# Mus musculus Mcm8, DNA helicase MCM8

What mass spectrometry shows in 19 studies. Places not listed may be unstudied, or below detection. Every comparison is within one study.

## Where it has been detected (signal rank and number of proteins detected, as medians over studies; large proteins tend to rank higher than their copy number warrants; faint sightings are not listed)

- cortical GFP-negative cells [rank 1600 of 4700 (1 study)]
- spermatocytes [rank 2200 of 7000 (1 study)]
- hematopoietic progenitor cells [rank 3100 of 6600 (1 study)]
- heart [rank 2700 of 4800 (2 studies, 2300 to 3200)]
- spermatogonia [rank 3000 of 5900 (2 studies, 3000 to 3100)]
- testis [rank 4300 of 9600 (2 studies, 3000 to 5600)]
- retinal progenitor cells [rank 3300 of 4700 (1 study)]
- NIH-3T3 cells [rank 3900 of 5700 (1 study)]
- CD8+ T cells [rank 4600 of 6800 (1 study)]
- Th2 cells [rank 4900 of 7200 (1 study)]
- blood progenitor cells [rank 5700 of 8300 (1 study)]

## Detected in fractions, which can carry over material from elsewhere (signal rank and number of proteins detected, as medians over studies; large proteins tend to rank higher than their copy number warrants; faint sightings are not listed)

- bone marrow, cytoplasm [rank 2100 of 7300 (1 study)]

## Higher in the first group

- B cells purified from lymph nodes of adult C57BL/6 mice | anti-CD40 + IL-4 (40 h) vs naive | quantified only in CD40 + IL-4 (n=3)
- B cells purified from lymph nodes of adult C57BL/6 mice | anti-IgM (40 h) vs naive | quantified only in IgM (n=3)
- B cells purified from lymph nodes of adult C57BL/6 mice | anti-IgM + anti-CD40 (40 h) vs naive | quantified only in IgM + CD40 (n=3)
- B cells purified from lymph nodes of adult C57BL/6 mice | anti-IgM + anti-CD40 + IL-4 (40 h) vs naive | quantified only in IgM + CD40 + IL-4 (n=3)
- B cells purified from lymph nodes of adult C57BL/6 mice | anti-IgM + IL-4 (40 h) vs naive | quantified only in IgM + IL-4 (n=3)
- CD8+ T cells from wild-type mice | CD3/CD28 stimulation for 48 h vs not stimulated, Foxk1 knockout | 2.7× (n=4)
- sorted male germ cells from mouse testis | round spermatids vs late diplotene spermatocytes | 3.4× (n=3)

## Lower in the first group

- splenic follicular B cells from mice, sorted and activated in culture with anti-IgM and IL-4 for 24 h | Myc knockout vs control | 2.3× (n=3)
- primary B cells from mouse lymph nodes, activated in culture | rapamycin vs no rapamycin, both with anti-IgM + anti-CD40 + IL-4 | 4.1× (n=3)
- splenic CD23+ B cells from mice, purified and stimulated in vitro | TLR9 ligand added vs none, in Rock1 knockout B cells stimulated with anti-IgM and anti-CD40 | 1.4× (n=4)
- mouse EPP2 pancreatic cancer cells with doxycycline-induced Cas9 | Elp3 knockout vs control, both with 50 nM rapamycin | 1.5× (n=5)
- sorted male germ cells from mouse testis | early pachytene vs zygotene spermatocytes | 2.2× (n=3)
- splenic B cells from adult C57BL/6J mice | fluvastatin pre-treatment vs none, both LPS + IL-4 in cholesterol-free medium | 2.2× (n=4)

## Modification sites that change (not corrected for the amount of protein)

- S623 phosphorylation (Q9CWV1): mouse Ba/F3 pro-B cells expressing JAK2 V617F | Ybx1 shRNA knockdown vs non-targeting shRNA | 2.4× lower (n=4)